**2-Hydroxystearic acid**

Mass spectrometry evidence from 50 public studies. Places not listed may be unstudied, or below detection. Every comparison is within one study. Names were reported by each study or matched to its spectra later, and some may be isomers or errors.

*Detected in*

* blood plasma (Homo sapiens) | 11 studies
* blood serum (Homo sapiens) | 6 studies
* blood serum (Mus musculus) | 6 studies
* cecal contents (Mus musculus) | 4 studies
* blood plasma (Mus musculus) | 4 studies
* feces (Homo sapiens) | 2 studies
* lung (Mus musculus) | 2 studies
* colon contents (Mus musculus) | 2 studies
* feces (microbial community with Homo sapiens) | 2 studies
* skeletal muscle (Bos taurus) | 1 study
* MDCK cells (Canis lupus familiaris) | 1 study
* head (Drosophila melanogaster) | 1 study
* cultured cells (Eggerthella lenta) | 1 study
* cultured cells (Fusobacterium nucleatum) | 1 study
* scalp (Homo sapiens) | 1 study
* blood serum (Homo sapiens with Plasmodium falciparum) | 1 study
* liver (Homo sapiens) | 1 study
* saliva (Homo sapiens) | 1 study
* fallopian tube epithelial cells (Homo sapiens) | 1 study
* ovarian cancer cells (Homo sapiens) | 1 study
* brain (Mus musculus) | 1 study
* hindbrain (Mus musculus) | 1 study
* cecal contents (Mus musculus with Clostridioides difficile) | 1 study
* blood (Mus musculus) | 1 study
* feces (Mus musculus) | 1 study
* blood plasma (Mus musculus with Plasmodium chabaudi) | 1 study
* hippocampus (Mus musculus) | 1 study
* hypothalamus (Mus musculus) | 1 study
* medulla (Mus musculus) | 1 study
* midbrain (Mus musculus) | 1 study
* olfactory bulb (Mus musculus) | 1 study
* pons (Mus musculus) | 1 study
* thalamus (Mus musculus) | 1 study
* basal ganglia (Mus musculus) | 1 study
* cultured kidney cells (Mus musculus) | 1 study
* heart (Mus musculus) | 1 study
* liver (Mus musculus) | 1 study
* colon mucosa (Mus musculus) | 1 study
* stomach contents (Mus musculus) | 1 study
* proximal small intestine contents (Mus musculus) | 1 study
* mid small intestine contents (Mus musculus) | 1 study
* distal small intestine contents (Mus musculus) | 1 study
* rumen fluid (Ovis aries) | 1 study
* fruit (Phoenix dactylifera) | 1 study
* blood plasma (Rattus norvegicus) | 1 study
* stool culture (microbial community) | 1 study

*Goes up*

* 30 h after C. difficile challenge vs before challenge, in cecal content of cefoperazone-treated adult C57BL/6 mice: 1.5× (n=7)
* 129S1 vs C57BL/6J, in cecal contents of male 129S1 mice fed a high-fat diet vs cecal contents of male C57BL/6J mice fed a high-fat diet: 13× (n=6)
* 129S6 vs C57BL/6J, in cecal contents of male 129S6 mice fed a high-fat diet vs cecal contents of male C57BL/6J mice fed a high-fat diet: 25× (n=6)
* week 4 vs week 1 after diagnosis, in stool of people with primary Clostridioides difficile infection: 2.5× (n=36)
* amoxicillin vs vehicle, in luminal contents of the mid small intestine of C57BL/6 mice: 1.9× (n=6)

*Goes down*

* amoxicillin vs vehicle, in luminal contents of the cecum of C57BL/6 mice: 1.8× (n=6)